Anti-GFP pull-down of C-terminally GFP-tagged FRIENDLY from Arabidopsis thaliana plants

FRIENDLY (FMT) is a cytosolic protein of the clustered-mitochondria family; plants lacking it develop more slowly and have clumped mitochondria. Here FMT fused at its C-terminus to GFP was pulled down with anti-GFP beads from plant extracts, and compared with pull-downs of GFP fused to the bacteriophage MS2 coat protein, an unrelated RNA-binding protein used as a control for non-specific binding.

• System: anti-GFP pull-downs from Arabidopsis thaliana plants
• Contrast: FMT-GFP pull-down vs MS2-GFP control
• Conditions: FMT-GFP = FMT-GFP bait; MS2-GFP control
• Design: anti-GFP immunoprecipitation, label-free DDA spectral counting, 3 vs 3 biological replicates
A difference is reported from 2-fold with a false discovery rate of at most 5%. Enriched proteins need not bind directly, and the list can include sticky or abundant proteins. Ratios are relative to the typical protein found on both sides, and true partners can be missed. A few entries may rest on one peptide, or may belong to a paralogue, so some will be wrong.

Of 892 proteins tested, 1 was enriched.

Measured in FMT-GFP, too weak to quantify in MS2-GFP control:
• Clustered mitochondria protein (FMT); 3/3 replicates

FMT itself is enriched over the control, confirming recovery of the bait.